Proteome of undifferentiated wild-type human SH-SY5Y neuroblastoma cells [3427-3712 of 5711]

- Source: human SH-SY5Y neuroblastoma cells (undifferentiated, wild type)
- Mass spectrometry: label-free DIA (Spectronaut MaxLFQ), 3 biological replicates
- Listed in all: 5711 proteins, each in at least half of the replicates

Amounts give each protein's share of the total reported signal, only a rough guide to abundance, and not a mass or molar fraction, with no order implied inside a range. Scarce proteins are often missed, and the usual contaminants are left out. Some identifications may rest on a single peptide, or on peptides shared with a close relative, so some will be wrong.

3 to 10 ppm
- AARSD1
- ABI1
- ACP2
- AGO1
- AGO2
- AGPAT1
- AGPAT3
- AGPAT5
- ALG9
- ANAPC4
- ANKMY2
- ANKRD44
- AP3S2
- APH1A
- ARB2A
- ARID4B
- ARIH2
- ARMC8
- ARRB2
- ASAP1
- ASCC2
- ATP6V1G1
- BABAM2
- BAG4
- BCKDK
- BET1
- BOLA1
- BRD8
- BRI3BP
- CBLL1
- CCDC25
- CD276
- CDC34
- CDK11B
- CDK2AP1
- CDK7
- CEP43
- CEPT1
- CHCHD4
- CHTOP
- CIZ1
- CLTCL1
- CNOT4
- CNTNAP1
- COG6
- COG7
- COMMD4
- COMMD7
- CREBBP
- CRELD2
- CTCF
- CTNNA2
- CTSC
- CYBC1
- DCX
- DDX54
- DERL1
- DNAJA4
- DYNLL2
- EHBP1
- EI24
- EIF4EBP2
- EML5
- ENDOG
- ERBIN
- ERCC2
- ERCC3
- ERLEC1
- EXOSC3
- FAM167A
- FAM20B
- FAM98A
- FANCD2
- FBXO22
- FDFT1
- FHIP2A
- FHL3
- FIBP
- FILIP1L
- GAB1
- GALNT1
- GATD1
- GCLM
- GINS2
- GLMN
- GNG7
- GPALPP1
- GPR179
- GULP1
- HAUS6
- HEBP1
- HEMK2
- HLA-A
- HSPA2
- IDH3G
- IGBP1
- IGSF8
- INF2
- INTS12
- INTS9
- IPO11
- ISCA2
- ISCU
- ISL1
- KIAA1143
- KIF3A
- KLHL13
- KPNA4
- KRAS
- KYAT1
- LIMS1
- LRCH1
- LRRC57
- LRSAM1
- LSM14B
- LYPLAL1
- MAP4K5
- MAPK14
- MAPKAPK2
- MAX
- MECP2
- MED24
- MED30
- METTL1
- METTL16
- MICAL3
- MIOS
- MMTAG2
- MORF4L2
- MPHOSPH10
- MPI
- MRGBP
- MRPL47
- MRPS24
- MRPS25
- MRRF
- MVB12A
- MVP
- NAP1L5
- NBEA
- NCK1
- NCK2
- NDUFA12
- NDUFAF7
- NELFE
- NF1
- NFKB1
- NFYB
- NOL9
- NR2C2
- NR2F1
- NSA2
- NSD2
- NSD3
- NUBP1
- NUDT16
- NUDT9
- OCIAD2
- ORMDL2/ORMDL1
- OTUD6B
- PAAF1
- PAK1
- PAK1IP1
- PAXBP1
- PBX1
- PDE4B
- PDP1
- PDRG1
- PEX1
- PGBD5
- PGGT1B
- PHF10
- PHF23
- PHOX2B
- PHRF1
- PIK3R4
- PLEKHM2
- PNPLA6
- PNPO
- POLB
- POLR2L
- POLR3B
- POLR3D
- POLRMT
- PPOX
- PPP1R14B
- PPP2CB
- PPP4R4
- PPP6R1
- PRAME
- PRC1
- PRR14
- PRR3
- PTEN
- PTGR3
- PYGL
- RAB21
- RABEP2
- RABGAP1L
- RACGAP1
- RANBP9
- RBM34
- RBMX2
- REEP6
- RETREG3
- RILPL1
- RINT1
- RIOX1
- RNF213
- ROMO1
- RPS19BP1
- RPTOR
- RPUSD2
- RRP15
- RSBN1L
- RSRC2
- RTF2
- SCML2
- SEC24A
- SEL1L
- SFSWAP
- SH3BP1
- SHC1
- SHOC2
- SIPA1
- SIRT1
- SLC39A6
- SLX9
- SNAPIN
- SOD2
- SORT1
- SPNS1
- SRR
- STAT5B
- STK38
- STK38L
- STRA6
- STRBP
- STX17
- STX18
- STX5
- SUDS3
- SUZ12
- SV2A
- SYNPO
- SZRD1
- TAF9
- TBC1D13
- TBC1D16
- TDRKH
- TFB1M
- THEM6
- THTPA
- TIMM9
- TIMMDC1
- TLE5
- TMA16
- TMED1
- TMED3
- TMEM192
- TOM1
- TPRKB
- TRAPPC2L
- TSEN34
- TTC28
- TUBAL3
- UBAP2
- UBE2A
- UBE2G1
- UBE2G2
- UFSP2
- UQCC1
- USP22
- VASN
- VIPAS39
- VKORC1L1
- VPS11
- VPS33A
- WDR70
- WDR74
- XPC
- YIPF5
- ZC3H7B
- ZNF280C
- ZNF462
- ZWILCH